## Ubiquitin-like modifier-activating enzyme 1 (Uba1) in Rattus norvegicus [Q5U300]

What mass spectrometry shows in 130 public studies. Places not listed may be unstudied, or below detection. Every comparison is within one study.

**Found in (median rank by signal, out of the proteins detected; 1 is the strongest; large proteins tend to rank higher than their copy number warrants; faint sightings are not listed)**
oligodendrocyte precursor cells: rank 26 of 3400 (1 study)
thymus: rank 44 of 3800 (1 study)
cortical neurons: rank 58 of 3300 (2 studies, 45 to 71)
ovary: rank 58 of 2400 (1 study)
prostate: rank 80 of 3900 (1 study)
NR8383 macrophages: rank 47 of 1300 (1 study)
INS-1 cells: rank 95 of 5000 (1 study)
lateral septum: rank 83 of 3800 (1 study)
INS-1E cells: rank 110 of 6300 (2 studies, 32 to 200)
medial amygdala: rank 100 of 4500 (1 study)
neurointermediate lobe of pituitary: rank 130 of 7400 (2 studies, 120 to 150)
INS-1 832/13 cells: rank 93 of 3200 (1 study)
cardiomyocyte-neuron co-culture: rank 84 of 2500 (1 study)
cardiomyocytes: rank 100 of 3500 (4 studies, 67 to 460)
heart primordium: rank 150 of 7200 (1 study)
primitive heart tube: rank 150 of 7100 (1 study)
NR8383 cells: rank 120 of 3700 (2 studies, 51 to 180)
left atrium: rank 150 of 5600 (1 study)
cultured neuronal cells: rank 160 of 6300 (1 study)
nucleus accumbens: rank 160 of 5900 (2 studies, 88 to 230)
right atrium: rank 160 of 5700 (1 study)
cardiac fibroblasts: rank 120 of 2800 (1 study)
ependymal cells: rank 80 of 1100 (1 study)
hippocampus: rank 160 of 4000 (11 studies, middle half 100 to 190)
C6 cells: rank 80 of 1100 (2 studies, 74 to 87)
PC12 cells: rank 160 of 3600 (3 studies, 54 to 160)
cerebellum molecular layer: rank 190 of 5100 (1 study)
visual cortex: rank 120 of 1900 (1 study)
astrocytes: rank 130 of 2200 (2 studies, 110 to 140)
RCS cells: rank 160 of 3400 (1 study)
cochlea: rank 120 of 2000 (1 study)
neocortex: rank 160 of 3300 (1 study)
medial prefrontal cortex: rank 190 of 4500 (1 study)
frontal cortex: rank 220 of 5800 (2 studies, 170 to 270)
cerebellar white matter: rank 210 of 4900 (1 study)
left ventricle: rank 220 of 5400 (1 study)
Sertoli cells: rank 220 of 4400 (1 study)
heart ventricle: rank 160 of 2100 (1 study)
spleen: rank 180 of 2600 (1 study)
brain: rank 200 of 3200 (9 studies, middle half 110 to 340)
trigeminal ganglion: rank 250 of 4800 (1 study)
cerebrospinal fluid: rank 130 of 990 (1 study)
colon: rank 190 of 1800 (1 study)
cerebral cortex: rank 280 of 3900 (1 study)
retina: rank 110 of 520 (2 studies, 71 to 150)
right ventricle: rank 280 of 3200 (2 studies, 220 to 340)
lung: rank 360 of 5100 (3 studies, 280 to 380)
intestinal fluid: rank 110 of 480 (1 study)
spinal cord: rank 400 of 5500 (4 studies, 260 to 1100)
plantaris muscle: rank 190 of 1100 (1 study)
skeletal muscle: rank 310 of 2600 (2 studies, 260 to 360)
testis: rank 360 of 3000 (4 studies, 260 to 490)
heart: rank 320 of 2100 (14 studies, middle half 300 to 500)
submandibular gland: rank 480 of 4700 (1 study)
skin: rank 200 of 780 (1 study)
R28 cells: rank 460 of 4200 (1 study)
muscle: rank 280 of 1400 (1 study)
heart left ventricle: rank 430 of 3300 (5 studies, 120 to 770)
kidney: rank 480 of 4000 (6 studies, 350 to 630)
gastrocnemius muscle: rank 170 of 400 (1 study)
urine: rank 390 of 1900 (1 study)
bronchoalveolar lavage fluid: rank 200 of 470 (1 study)
liver: rank 510 of 3000 (14 studies, middle half 370 to 620)
spermatocytes: rank 730 of 4300 (1 study)
spinal dorsal horn: rank 460 of 1700 (1 study)
bone marrow mesenchymal stromal cells: rank 1000 of 7300 (1 study)
spermatids: rank 790 of 4200 (1 study)
liver microtissues: rank 360 of 880 (1 study)
glomerulus: rank 1100 of 6200 (1 study)
kidney tubules: rank 1100 of 5900 (1 study)
primary hepatocytes: rank 730 of 2200 (1 study)
tibialis anterior muscle: rank 440 of 640 (1 study)
atrial cardiomyocytes: rank 1200 of 4400 (1 study)
biotube graft: rank 850 of 1600 (1 study)
blood: rank 930 of 1400 (1 study)

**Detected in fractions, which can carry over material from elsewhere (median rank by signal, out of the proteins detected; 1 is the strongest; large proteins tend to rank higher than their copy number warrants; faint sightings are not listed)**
cultured neurons, membranes: rank 33 of 2300 (1 study)
hippocampus, synaptoneurosomes: rank 50 of 3800 (1 study)
INS-1E cells, cytoplasm: rank 69 of 6800 (1 study)
prefrontal cortex, cytosol: rank 30 of 1200 (2 studies, 29 to 30)
prefrontal cortex, synaptosol: rank 29 of 850 (1 study)
prefrontal cortex, non-synaptic mitochondria: rank 56 of 960 (1 study)
PC12 cells, culture medium: rank 100 of 1600 (2 studies, 82 to 120)
prefrontal cortex, synaptosomes: rank 130 of 1800 (1 study)
cultured neuronal cells, culture medium: rank 170 of 2900 (1 study)
frontal cortex, synaptosomes: rank 290 of 6700 (1 study)
juxtamedullary renal cortex, depleted of abundant proteins: rank 150 of 1500 (1 study)
outer renal cortex, depleted of abundant proteins: rank 160 of 1500 (1 study)
striatum, membranes: rank 200 of 2400 (1 study)
NR8383 macrophages, culture medium: rank 130 of 540 (1 study)
NR8383 cells, culture medium: rank 120 of 450 (1 study)
L6 myoblasts, membranes: rank 540 of 6200 (1 study)
hippocampus, synaptosomes: rank 320 of 2100 (1 study)
heart, mitochondria: rank 200 of 790 (1 study)
C6 cells, culture medium: rank 190 of 630 (1 study)
right ventricle, mitochondria: rank 520 of 2500 (1 study)
spermatids, manchette: rank 460 of 1700 (1 study)

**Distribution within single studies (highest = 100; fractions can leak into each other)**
fractions of INS-1E cells: cytoplasm 100, whole 30, nucleus 1, membranes 1

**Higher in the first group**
membrane-enriched fraction of rat L6 myoblast cell line differentiated into myotubes | 3 days of differentiation vs undifferentiated myoblasts | 1.4× (n=3)
membrane-enriched fraction of rat L6 myoblast cell line differentiated into myotubes | 7-day myotubes vs undifferentiated myoblasts | 2.3× (n=3)

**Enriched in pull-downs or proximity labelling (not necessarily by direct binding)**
streptavidin pull-downs from adult rat cardiomyocytes expressing Cavβ2b-V5-APEX2, treated with biotin-phenol | biotinylated (+H2O2) vs non-activated (-H2O2) Cavβ2b-APEX2 pull-down | quantified only in with H2O2 (n=3)

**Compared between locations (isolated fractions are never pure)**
Rattus norvegicus | brain vs liver | 1.9× higher (n=3)
Rattus norvegicus | C6 glioma cells vs astrocytes | 1.7× higher (n=11)
Rattus norvegicus INS-1E cells | cytoplasm vs total lysate | 2.5× higher (n=3)
Rattus norvegicus INS-1E cells | membrane fraction vs total lysate | 49× lower (n=3)
Rattus norvegicus INS-1E cells | nucleus vs total lysate | 37× lower (n=3)
Rattus norvegicus | liver vs brain | 2.5× lower (n=8, technical repeats)

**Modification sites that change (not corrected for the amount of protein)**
S46 phosphorylation (Q5U300): differentiated rat L6 myotubes | hyperosmotic stress vs untreated | 1.6× higher (n=3)